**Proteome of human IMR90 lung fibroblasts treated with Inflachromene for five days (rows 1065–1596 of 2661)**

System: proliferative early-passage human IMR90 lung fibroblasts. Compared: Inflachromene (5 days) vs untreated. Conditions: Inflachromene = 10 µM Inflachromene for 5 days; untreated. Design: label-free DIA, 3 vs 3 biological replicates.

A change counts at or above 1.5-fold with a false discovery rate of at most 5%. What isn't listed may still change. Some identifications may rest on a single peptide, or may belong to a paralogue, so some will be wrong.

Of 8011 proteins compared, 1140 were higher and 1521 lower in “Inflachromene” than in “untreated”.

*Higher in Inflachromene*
Symbol,Fold change,Replicates agreeing
SPCS1,2x,3/3
MIEN1,2x,3/3
EMC10,2x,3/3
EBAG9,2x,3/3
GUK1,2x,3/3
SIGMAR1,2x,3/3
NME1,2x,3/3
STX1B,2x,3/3
TMEM35B,1.9x,3/3
TMED3,1.9x,3/3
DGKE,1.9x,3/3
CUTA,1.9x,3/3
SAMD9,1.9x,3/3
RAB32,1.9x,3/3
ABCC4,1.9x,3/3
TIMP1,1.9x,3/3
ETFB,1.9x,3/3
C6orf120,1.9x,3/3
TMEM38B,1.9x,3/3
ATP6V1F,1.9x,3/3
TMEM205,1.9x,3/3
TNFAIP1,1.9x,3/3
BAX,1.9x,3/3
LPCAT3,1.9x,3/3
TOMM22,1.9x,3/3
LAMTOR4,1.9x,3/3
SLC6A8,1.9x,3/3
MCEE,1.9x,3/3
PTDSS2,1.9x,3/3
DOCK6,1.9x,3/3
SRA1,1.9x,3/3
PRKAB2,1.9x,3/3
DPP7,1.9x,3/3
PACC1,1.9x,3/3
SGTB,1.9x,3/3
CNPY2,1.9x,3/3
SLC25A1,1.9x,3/3
TATDN1,1.9x,3/3
URM1,1.9x,3/3
CMAS,1.9x,3/3
TGM2,1.9x,3/3
IDUA,1.9x,3/3
MRPL50,1.9x,3/3
L3HYPDH,1.9x,3/3
ABCD1,1.9x,3/3
CTBS,1.9x,3/3
SIAE,1.9x,3/3
PGAM1,1.9x,3/3
HEXB,1.9x,3/3
TRADD,1.9x,3/3
NTPCR,1.9x,3/3
SHC1,1.9x,3/3
NDUFAF2,1.9x,3/3
RCAN1,1.9x,3/3
PLAT,1.9x,3/3
UBE2L3,1.9x,3/3
STXBP1,1.9x,3/3
TMEM147,1.9x,3/3
DUSP3,1.9x,3/3
TP53,1.9x,3/3
ACAA1,1.9x,3/3
PPIF,1.9x,3/3
ISG15,1.9x,3/3
PMM2,1.9x,3/3
SLC12A4,1.9x,3/3
STX3,1.9x,3/3
MICALL2,1.9x,3/3
TMED1,1.9x,3/3
EMC8,1.9x,3/3
ZSCAN18,1.9x,3/3
ATP6V1E1,1.9x,3/3
MTIF3,1.9x,3/3
IREB2,1.9x,3/3
DIABLO,1.9x,3/3
SHFL,1.9x,3/3
PGRMC2,1.9x,3/3
TMUB1,1.9x,3/3
TMEM68,1.9x,3/3
S100A13,1.9x,3/3
GXYLT2,1.9x,3/3
DCUN1D3,1.9x,3/3
ESPNL,1.9x,3/3
ATP5ME,1.9x,3/3
C1QBP,1.9x,3/3
DNAJC25,1.9x,3/3
CNNM4,1.9x,3/3
STUB1,1.9x,3/3
CLPTM1L,1.9x,3/3
NDUFA7,1.9x,3/3
MSI2,1.9x,3/3
FAM219B,1.8x,3/3
PEA15,1.8x,3/3
SLC25A12,1.8x,3/3
ETFA,1.8x,3/3
MMAA,1.8x,3/3
NIPSNAP1,1.8x,3/3
TIMP3,1.8x,3/3
CCDC51,1.8x,3/3
EIF5A2,1.8x,3/3
LDHA,1.8x,3/3
PAFAH2,1.8x,3/3
GADD45GIP1,1.8x,3/3
SCD5,1.8x,3/3
SLC25A22,1.8x,3/3
GLB1,1.8x,3/3
TENT5A,1.8x,3/3
DYNLT1,1.8x,3/3
BSCL2,1.8x,3/3
SPR,1.8x,3/3
FXN,1.8x,3/3
SC5D,1.8x,3/3
P4HA1,1.8x,3/3
UFM1,1.8x,3/3
SAMD8,1.8x,3/3
COQ5,1.8x,3/3
ATP5PB,1.8x,3/3
HSD17B10,1.8x,3/3
PPP1R11,1.8x,3/3
PITHD1,1.8x,3/3
REEP3,1.8x,3/3
NPC1L1,1.8x,3/3
SNX21,1.8x,3/3
GSTM5,1.8x,3/3
GSS,1.8x,3/3
NME2P1,1.8x,3/3
POM121C,1.8x,3/3
ALG5,1.8x,3/3
VBP1,1.8x,3/3
NADSYN1,1.8x,3/3
SLC2A3,1.8x,3/3
COPS7A,1.8x,3/3
ECHS1,1.8x,3/3
TMEM11,1.8x,3/3
NFS1,1.8x,3/3
DAB2,1.8x,3/3
PDLIM2,1.8x,3/3
MPI,1.8x,3/3
OMA1,1.8x,3/3
CLPP,1.8x,3/3
NDUFA3,1.8x,3/3
ZFPL1,1.8x,3/3
SCRN2,1.8x,3/3
DHRS4,1.8x,3/3
TPP1,1.8x,3/3
PBLD,1.8x,3/3
NIP7,1.8x,3/3
DST,1.8x,3/3
KXD1,1.8x,3/3
CAV2,1.8x,3/3
TKT,1.8x,3/3
CPQ,1.8x,3/3
DAP,1.8x,3/3
FKBP14,1.8x,3/3
AKT1S1,1.8x,3/3
ERLIN2,1.8x,3/3
PFDN6,1.8x,3/3
ECH1,1.8x,3/3
SLC25A44,1.8x,3/3
MFF,1.8x,3/3
IRF9,1.8x,3/3
NUTF2,1.8x,3/3
CARD6,1.8x,3/3
STARD5,1.8x,3/3
LPCAT2,1.8x,3/3
TMEM126A,1.8x,3/3
DPAGT1,1.8x,3/3
HMGCL,1.8x,3/3
AP2S1,1.8x,3/3
ACP2,1.8x,3/3
NAMPT,1.8x,3/3
AKAP8L,1.8x,3/3
DESI1,1.8x,3/3
CRADD,1.8x,3/3
SSBP1,1.8x,3/3
C2orf76,1.8x,3/3
PURA,1.8x,3/3
LAMTOR3,1.8x,3/3
ARPC5L,1.8x,3/3
MICU3,1.8x,3/3
SDF2,1.8x,3/3
CYB5B,1.8x,3/3
PGS1,1.8x,3/3
UROS,1.8x,3/3
CDKN2A,1.8x,3/3
TRAPPC3,1.8x,3/3
FNTB,1.8x,3/3
RANBP10,1.8x,3/3
TMEM260,1.8x,3/3
CASS4,1.7x,3/3
FADS1,1.7x,3/3
GAR1,1.7x,3/3
RETSAT,1.7x,3/3
EIF4A2,1.7x,3/3
TUSC2,1.7x,3/3
RBMS2,1.7x,3/3
MRPL49,1.7x,3/3
GAPDH,1.7x,3/3
DHRSX,1.7x,3/3
FITM2,1.7x,3/3
PTDSS1,1.7x,3/3
RBBP9,1.7x,3/3
ATP7A,1.7x,3/3
BLOC1S1,1.7x,3/3
PLSCR3,1.7x,3/3
GPR108,1.7x,3/3
FAP,1.7x,3/3
AIG1,1.7x,3/3
FKBP3,1.7x,3/3
DECR1,1.7x,3/3
LGALS3,1.7x,3/3
PMM1,1.7x,3/3
SLC35B1,1.7x,3/3
PSME2,1.7x,3/3
S100A11,1.7x,3/3
UBXN6,1.7x,3/3
TRIM22,1.7x,3/3
CTSA,1.7x,3/3
NUDT2,1.7x,3/3
RDH14,1.7x,3/3
VMA21,1.7x,3/3
KRTCAP2,1.7x,3/3
ZDHHC3,1.7x,3/3
VDAC2,1.7x,3/3
PKLR,1.7x,3/3
PTGES2,1.7x,3/3
PGGT1B,1.7x,3/3
SCP2,1.7x,3/3
OCIAD1,1.7x,3/3
MAST4,1.7x,3/3
ABCG2,1.7x,3/3
HSD17B12,1.7x,3/3
SIRT3,1.7x,3/3
SMIM12,1.7x,3/3
DOLK,1.7x,3/3
RHOB,1.7x,3/3
USE1,1.7x,3/3
VPS37B,1.7x,3/3
KCNK2,1.7x,3/3
CAMK2D,1.7x,3/3
HIKESHI,1.7x,3/3
TPD52L2,1.7x,3/3
FAM210A,1.7x,3/3
UQCC1,1.7x,3/3
SMIM15,1.7x,3/3
EVA1B,1.7x,3/3
LIN7C,1.7x,3/3
RFK,1.7x,3/3
PALLD,1.7x,3/3
CLTA,1.7x,3/3
MT-ATP6,1.7x,3/3
MRPL10,1.7x,3/3
RRAS2,1.7x,3/3
FAM8A1,1.7x,3/3
MOSPD2,1.7x,3/3
GHITM,1.7x,3/3
HYPK,1.7x,3/3
MPDU1,1.7x,3/3
ZNF428,1.7x,3/3
PNPLA8,1.7x,3/3
GORASP2,1.7x,3/3
EPHA4,1.7x,3/3
SFT2D1,1.7x,3/3
MRPL46,1.7x,3/3
SLC25A20,1.7x,3/3
RIT1,1.7x,3/3
RIDA,1.7x,3/3

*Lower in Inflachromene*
Gene,Fold change,Replicates agreeing
METTL17,2.3x,2/2
TMBIM6,2.3x,3/3
LGALSL,2.3x,3/3
HTATSF1,2.3x,3/3
RCC2,2.3x,3/3
SMC5,2.3x,3/3
CPNE7,2.3x,3/3
LRWD1,2.3x,3/3
PHLPP1,2.3x,2/2
CDK19,2.3x,3/3
CHST14,2.3x,3/3
CWF19L1,2.3x,3/3
ITGA4,2.3x,3/3
QSER1,2.3x,3/3
COL13A1,2.3x,2/2
DNAJB5,2.3x,3/3
NCKAP5L,2.3x,3/3
LTBP4,2.3x,2/2
SLC38A2,2.3x,3/3
GBP2,2.3x,2/2
SMARCAD1,2.2x,3/3
MAML2,2.2x,3/3
GMEB1,2.2x,3/3
SP1,2.2x,2/2
CTCF,2.2x,3/3
DNAJC1,2.2x,3/3
SMARCC1,2.2x,3/3
SETX,2.2x,3/3
SH3BP2,2.2x,3/3
MORC3,2.2x,3/3
ERCC2,2.2x,3/3
SPIN1,2.2x,3/3
COLGALT2,2.2x,3/3
CDKAL1,2.2x,3/3
NBR1,2.2x,3/3
CDCP1,2.2x,3/3
SOGA1,2.2x,3/3
FAAP100,2.2x,3/3
GNL3,2.2x,3/3
MLH1,2.2x,3/3
BMPR1A,2.2x,3/3
WWC3,2.2x,3/3
SIX4,2.2x,2/2
RECQL5,2.2x,3/3
SV2A,2.2x,3/3
JMJD1C,2.2x,3/3
SMARCA1,2.2x,3/3
ELP2,2.2x,3/3
DCAF4,2.2x,3/3
NSMCE4A,2.2x,3/3
ARMC5,2.2x,3/3
TRERF1,2.2x,3/3
RPA1,2.2x,3/3
FAM200C,2.2x,3/3
EMILIN1,2.2x,3/3
HDAC5,2.2x,3/3
UNK,2.2x,3/3
LMO4,2.2x,3/3
NIBAN1,2.2x,3/3
GALNT3,2.2x,3/3
ANTXR1,2.2x,3/3
PDS5A,2.2x,3/3
SMCHD1,2.2x,3/3
PLA2G7,2.2x,3/3
CLEC11A,2.2x,3/3
SEPTIN6,2.2x,3/3
AK5,2.2x,3/3
COL11A1,2.2x,3/3
PAK4,2.2x,3/3
ICAM5,2.2x,2/2
CTTNBP2,2.2x,3/3
TOP3A,2.2x,3/3
ARID2,2.2x,3/3
BRF1,2.2x,3/3
MAGI1,2.2x,3/3
SLC22A8,2.2x,3/3
NDOR1,2.2x,3/3
PI4K2B,2.2x,3/3
SPRED1,2.2x,2/2
FZD7,2.2x,3/3
ORC3,2.2x,3/3
PLEKHA2,2.2x,3/3
PTX3,2.2x,3/3
KANSL3,2.2x,3/3
GSDMD,2.2x,3/3
LRRC15,2.2x,3/3
KLHDC8B,2.2x,2/2
F2R,2.2x,3/3
PMS1,2.2x,3/3
SLC35C2,2.2x,3/3
PHF10,2.1x,3/3
NR2F1,2.1x,3/3
XYLT1,2.1x,3/3
VRK3,2.1x,3/3
LATS2,2.1x,2/2
PSAT1,2.1x,3/3
ZFHX3,2.1x,3/3
NUDT1,2.1x,3/3
NOP53,2.1x,3/3
SSBP4,2.1x,3/3
PDCD4,2.1x,3/3
PRG4,2.1x,3/3
HDAC2,2.1x,3/3
CMTM3,2.1x,3/3
FOSL1,2.1x,3/3
ATPSCKMT,2.1x,3/3
ETV6,2.1x,3/3
FLVCR1,2.1x,3/3
SPOP,2.1x,3/3
CEP85,2.1x,2/2
CBX5,2.1x,3/3
ADAM19,2.1x,3/3
STAG1,2.1x,3/3
ELP1,2.1x,3/3
PPIL2,2.1x,3/3
IMPA2,2.1x,3/3
ZMYM3,2.1x,3/3
ORC2,2.1x,3/3
NIPBL,2.1x,3/3
GTF2H3,2.1x,3/3
HDAC6,2.1x,3/3
THAP11,2.1x,3/3
SYT11,2.1x,3/3
AHCTF1,2.1x,3/3
ELP6,2.1x,3/3
CHST3,2.1x,3/3
ZNF263,2.1x,3/3
RNF149,2.1x,3/3
MGME1,2.1x,3/3
FRG1,2.1x,3/3
MEGF8,2.1x,3/3
FBXO28,2.1x,3/3
SP3,2.1x,3/3
PCNA,2.1x,3/3
CHD4,2.1x,3/3
CARMIL2,2.1x,3/3
GTF3C3,2.1x,3/3
ZNF106,2.1x,2/2
PTMA,2.1x,3/3
GJA1,2.1x,3/3
TGFB1I1,2.1x,3/3
RBM4B,2.1x,3/3
EFCAB14,2.1x,3/3
CDC27,2.1x,3/3
SLC25A40,2.1x,3/3
ITM2C,2.1x,3/3
EXTL3,2.1x,3/3
RNF20,2.1x,3/3
ZNF318,2.1x,3/3
PDGFRB,2.1x,3/3
PCNX3,2.1x,3/3
ALDH1L2,2.1x,3/3
RLIM,2.1x,3/3
PLTP,2.1x,3/3
HLA-C,2.1x,3/3
SEPTIN10,2.1x,3/3
GLUL,2.1x,3/3
GNB4,2.1x,3/3
ORC5,2.1x,3/3
ZEB1,2.1x,3/3
BRPF1,2.1x,3/3
SREBF2,2.1x,3/3
DDX55,2.1x,3/3
GPATCH11,2.1x,3/3
PBRM1,2.1x,3/3
H1-10,2.1x,3/3
DPYD,2x,3/3
GAP43,2x,3/3
LBR,2x,3/3
MTA2,2x,3/3
GNB5,2x,3/3
BRD1,2x,3/3
IL13RA1,2x,3/3
MORC2,2x,3/3
AQR,2x,3/3
ACE,2x,2/2
EXOSC10,2x,3/3
MNAT1,2x,3/3
TELO2,2x,3/3
SENP3,2x,3/3
UBTF,2x,3/3
H1-4,2x,3/3
ZNF217,2x,3/3
UHRF2,2x,3/3
MYEF2,2x,3/3
TOP2B,2x,3/3
PTTG1IP,2x,3/3
ZEB2,2x,3/3
WIZ,2x,3/3
ENTPD7,2x,2/2
FBLN5,2x,3/3
NCOR2,2x,3/3
SEMA4C,2x,3/3
COL5A2,2x,3/3
PM20D2,2x,3/3
BUD13,2x,3/3
ZNF462,2x,3/3
SRSF6,2x,3/3
GPX3,2x,3/3
ZNF618,2x,3/3
CREBBP,2x,3/3
RNF2,2x,3/3
LRP12,2x,3/3
POGK,2x,3/3
HPF1,2x,3/3
CLIP3,2x,3/3
GTF2I,2x,3/3
XAB2,2x,3/3
GATAD2A,2x,3/3
JUNB,2x,3/3
UBN1,2x,3/3
CRIM1,2x,3/3
BAP1,2x,3/3
CDK7,2x,3/3
ELP4,2x,3/3
ATF7IP,2x,3/3
CPNE2,2x,3/3
APCDD1L,2x,3/3
BLM,2x,3/3
ADGRG6,2x,3/3
USP22,2x,3/3
MPG,2x,3/3
GOLM1,2x,3/3
AMD1,2x,3/3
NR2C1,2x,2/2
GNL3L,2x,3/3
GABPB1,2x,3/3
BCL2L12,2x,3/3
ACTMAP,2x,3/3
MSH3,2x,3/3
ASAP3,2x,3/3
SAP130,2x,3/3
HNRNPF,2x,3/3
HELZ2,2x,3/3
SLC38A5,2x,3/3
TMEM185B,2x,3/3
OBI1,2x,2/2
CDH6,2x,3/3
ARHGEF28,2x,3/3
HIC1,2x,2/2
AMIGO2,2x,3/3
TMA16,2x,3/3
TMEM35A,2x,3/3
RCOR1,2x,3/3
PARP12,2x,3/3
MSL1,2x,3/3
COL16A1,1.9x,3/3
MTREX,1.9x,3/3
WDR74,1.9x,3/3
F2RL2,1.9x,3/3
TACC2,1.9x,3/3
TCEA1,1.9x,3/3
SORT1,1.9x,3/3
KCT2,1.9x,3/3
SMARCD1,1.9x,3/3
DOP1B,1.9x,3/3
SPTLC2,1.9x,3/3
TRIM65,1.9x,3/3
CWC27,1.9x,3/3
TMEM97,1.9x,3/3
PTOV1,1.9x,3/3
CASP2,1.9x,3/3
PBX1,1.9x,3/3
PCM1,1.9x,3/3
PLPP3,1.9x,3/3
ZMYM2,1.9x,3/3